Zc3h12c (Probable ribonuclease ZC3H12C), Mus musculus [Q5DTV4]

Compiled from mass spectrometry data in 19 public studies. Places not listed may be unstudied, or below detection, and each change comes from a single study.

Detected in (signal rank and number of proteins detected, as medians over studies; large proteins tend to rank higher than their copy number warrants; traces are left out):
  cortical GFP-negative cells	#140 of 4700 (1 study)
  oocytes and preimplantation embryos	#520 of 2600 (1 study)
  late 1-cell embryo	#2300 of 5200 (2 studies, 1200 to 3500)
  Hepa 1-6 cells	#3100 of 7800 (1 study)
  late 2-cell embryo	#2600 of 5200 (2 studies, 1800 to 3500)
  MH22a cells	#3100 of 6300 (1 study)
  hepatoma cells	#3700 of 8600 (1 study)
  MIN6 cells	#4200 of 8300 (1 study)
  kidney tubules	#4300 of 6600 (1 study)
  cortical neurons	#5400 of 8600 (1 study)
  kidney	#7300 of 11000 (1 study)

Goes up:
  activated vs naive — primary B cells from mouse lymph nodes — 4-fold (n=3)
  anti-CD40 (40 h) vs naive — B cells purified from lymph nodes of adult C57BL/6 mice — 3.2-fold (n=3)
  anti-CD40 + IL-4 (40 h) vs naive — B cells purified from lymph nodes of adult C57BL/6 mice — 3.2-fold (n=3)
  anti-IgM + anti-CD40 (40 h) vs naive — B cells purified from lymph nodes of adult C57BL/6 mice — 3.5-fold (n=3)
  anti-IgM + anti-CD40 + IL-4 (40 h) vs naive — B cells purified from lymph nodes of adult C57BL/6 mice — 9.9-fold (n=3)
  anti-IgM + IL-4 (40 h) vs naive — B cells purified from lymph nodes of adult C57BL/6 mice — 8.5-fold (n=3)
  cycloheximide (9 h) vs untreated (9 h) — cultured early preimplantation embryos of mice — 6-fold (n=2)
  Psmb7 knockout vs ROSA control knockout, both stimulated with LPS — RAW264.7-Dox-Cas9 mouse macrophage cells with Cas9 induced by doxycycline — 2.5-fold (n=3)

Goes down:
  TLR9 ligand added vs none, in wild-type B cells stimulated with anti-IgM and anti-CD40 — splenic CD23+ B cells from mice, purified and stimulated in vitro — 6.6-fold (n=4)
  TLR9 ligand added vs none, in Rock1 knockout B cells stimulated with anti-IgM and anti-CD40 — splenic CD23+ B cells from mice, purified and stimulated in vitro — 8.3-fold (n=4)
  Compound 27 Elovl1 inhibitor (5 days) vs vehicle — cytoplasmic fraction of bone marrow cells from INR leukemic mice co-cultured with bone marrow endothelial cells — 1.7-fold (n=3)

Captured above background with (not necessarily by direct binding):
  Regnase-1 pull-down vs mouse IgG isotype control — anti-Regnase-1 immunoprecipitates from mouse bone marrow-derived mast cells — 10-fold (n=3)
  Regnase-3 pull-down vs rat IgG isotype control — anti-Regnase-3 immunoprecipitates from mouse bone marrow-derived mast cells — quantified only in Regnase-3 IP (n=3)
  PSD95 intrabody-TurboID vs control TurboID, wild-type mice, 1 month — biotinylated proteins captured from hippocampal CA1 pyramidal neurons of mice — 3-fold (n=4)
  PSD95 intrabody-TurboID vs control TurboID — biotinylated proteins captured from hippocampal CA1 pyramidal neurons of mice — 2.4-fold (n=4)
  Homer1 intrabody-TurboID vs control TurboID — biotinylated proteins captured from hippocampal CA1 pyramidal neurons of mice — 9.7-fold (n=4)
  Anxa1-Cre APEX2 pull-down vs Cre-negative control, Lrrk2 G2019S vehicle — streptavidin pull-downs of APEX2-biotinylated proteins from the substantia nigra pars compacta of adult mice with Anxa1-Cre-targeted dopamine neurons — quantified only in G2019S vehicle (n=3)

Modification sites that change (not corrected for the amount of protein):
  S225 phosphorylation (Q5DTV4): high KCl (56 mM, 5 min) vs low KCl (5.6 mM, 5 min) — cultured hippocampal neurons from mouse embryos (DIV21) — 1.7-fold higher (n=4)